Whole-cell proteome of G1-arrested arp8 deletion Saccharomyces cerevisiae after Zeocin versus untreated

Budding yeast lacking ARP8 were arrested in G1 with alpha-factor and then either exposed to the DNA-breaking drug Zeocin or left untreated. ARP8 is an actin-related subunit of the INO80 chromatin remodeler, which INO80 needs to function. Whole-cell extracts were quantified with isobaric tags.

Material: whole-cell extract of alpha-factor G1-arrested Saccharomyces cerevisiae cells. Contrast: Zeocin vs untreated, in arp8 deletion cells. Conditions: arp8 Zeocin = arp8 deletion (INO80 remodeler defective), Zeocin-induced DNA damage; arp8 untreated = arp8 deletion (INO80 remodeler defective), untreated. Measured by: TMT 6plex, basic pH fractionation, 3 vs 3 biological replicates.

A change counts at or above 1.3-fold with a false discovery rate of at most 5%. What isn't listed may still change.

Of 3461 proteins tested, 19 were higher and 116 lower in “arp8 Zeocin” than in “arp8 untreated”.

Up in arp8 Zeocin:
gene	factor	same_direction_in
YCR090C	1.7-fold	3/3
RAD51	1.4-fold	3/3
PRI2	1.4-fold	3/3
CRC1	1.4-fold	3/3
RPC25	1.4-fold	3/3
RNR4	1.4-fold	3/3
SPC98	1.4-fold	3/3
ERG4	1.4-fold	3/3
FOX2	1.4-fold	3/3
RBS1	1.4-fold	3/3
SSH1	1.4-fold	3/3
RNR2	1.4-fold	3/3
TOR2	1.3-fold	3/3
DCC1	1.3-fold	3/3
SFC1	1.3-fold	3/3
CHA1	1.3-fold	3/3
YHM2	1.3-fold	3/3
POL1	1.3-fold	3/3
FTR1	1.3-fold	3/3

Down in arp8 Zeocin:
gene	factor	same_direction_in
TMA10	3.4-fold	3/3
SML1	3-fold	3/3
PST1	2.5-fold	3/3
RTC3	2.5-fold	3/3
PRM4	2.3-fold	3/3
STE2	2.1-fold	3/3
TMC1	2.1-fold	3/3
STF2	2-fold	3/3
INO1	2-fold	3/3
ISF1	2-fold	3/3
YER130C	1.9-fold	3/3
RTS3	1.8-fold	3/3
NQM1	1.8-fold	3/3
HXT4	1.8-fold	3/3
YPS1	1.8-fold	3/3
SPG4	1.8-fold	3/3
TDA1	1.7-fold	3/3
ERP6	1.7-fold	3/3
FUS1	1.7-fold	3/3
YHR097C	1.7-fold	3/3
FIG1	1.7-fold	3/3
MCD1	1.7-fold	3/3
YDR262W	1.7-fold	3/3
PIR3	1.6-fold	3/3
BTN2	1.6-fold	3/3
PRM3	1.6-fold	3/3
SNZ1	1.6-fold	3/3
ADR1	1.6-fold	3/3
LYP1	1.6-fold	3/3
RGI1	1.6-fold	3/3
ASG7	1.6-fold	3/3
BDP1	1.6-fold	3/3
PRM5	1.6-fold	3/3
HBT1	1.6-fold	3/3
CWP1	1.6-fold	3/3
YNR065C	1.6-fold	3/3
ECL1	1.6-fold	3/3
GDS1	1.6-fold	3/3
CIK1	1.6-fold	3/3
BSD2	1.5-fold	3/3
YER079W	1.5-fold	3/3
PEP12	1.5-fold	3/3
YPL191C	1.5-fold	3/3
YBR085C-A	1.5-fold	3/3
SLX9	1.5-fold	3/3
FUS2	1.5-fold	3/3
KCH1	1.5-fold	3/3
YNR066C	1.5-fold	3/3
SER3	1.5-fold	3/3
TY2B-DR1	1.5-fold	3/3
YPL229W	1.5-fold	3/3
SDS24	1.5-fold	3/3
DSF2	1.5-fold	3/3
TMA17	1.5-fold	3/3
DDR48	1.5-fold	3/3
MET5	1.4-fold	3/3
OPY2	1.4-fold	3/3
FLC1	1.4-fold	3/3
WSC2	1.4-fold	3/3
ISU1	1.4-fold	3/3
MET14	1.4-fold	3/3
IML2	1.4-fold	3/3
KAR3	1.4-fold	3/3
HAL1	1.4-fold	3/3
SBE2	1.4-fold	3/3
MPP6	1.4-fold	3/3
TNA1	1.4-fold	3/3
SFP1	1.4-fold	3/3
STR3	1.4-fold	3/3
HXK1	1.4-fold	3/3
RCN1	1.4-fold	3/3
CTI6	1.4-fold	3/3
NVJ1	1.4-fold	3/3
SSE2	1.4-fold	3/3
RTN2	1.4-fold	3/3
MAL32	1.4-fold	3/3
BCK2	1.4-fold	3/3
ADH5	1.4-fold	3/3
YFH1	1.4-fold	3/3
INP52	1.4-fold	3/3
CAT8	1.4-fold	3/3
LSB1	1.4-fold	3/3
CIT2	1.4-fold	3/3
SSA4	1.4-fold	3/3
YGL117W	1.4-fold	3/3
YGR126W	1.4-fold	3/3
CYR1	1.4-fold	3/3
YGL242C	1.4-fold	3/3
SLX4	1.4-fold	3/3
SCS7	1.4-fold	3/3
SKN1	1.4-fold	3/3
KIN1	1.4-fold	3/3
PHO87	1.3-fold	3/3
NOP16	1.3-fold	3/3
ECM4	1.3-fold	3/3
DUR1,2	1.3-fold	3/3
ZRG8	1.3-fold	3/3
GLG1	1.3-fold	3/3
AFR1	1.3-fold	3/3
YDL180W	1.3-fold	3/3
MBF1	1.3-fold	3/3
RGC1	1.3-fold	3/3
TMT1	1.3-fold	3/3
RCN2	1.3-fold	3/3
TDH1	1.3-fold	3/3
ADD37	1.3-fold	3/3
INM1	1.3-fold	3/3
HYM1	1.3-fold	3/3
MUK1	1.3-fold	3/3
SCW10	1.3-fold	3/3
VPH2	1.3-fold	3/3
YNR034W-A	1.3-fold	3/3
AVT4	1.3-fold	3/3
ULP1	1.3-fold	3/3
TDA3	1.3-fold	3/3
GYL1	1.3-fold	3/3

The DNA damage checkpoint signature is present: SML1 falls while RNR2, RNR4 and RAD51 rise. Pheromone-response proteins such as the alpha-factor receptor STE2, FUS1, FIG1, PRM3 and PRM4 are lower. The DNA polymerase alpha and primase subunits POL1 and PRI2 are modestly higher.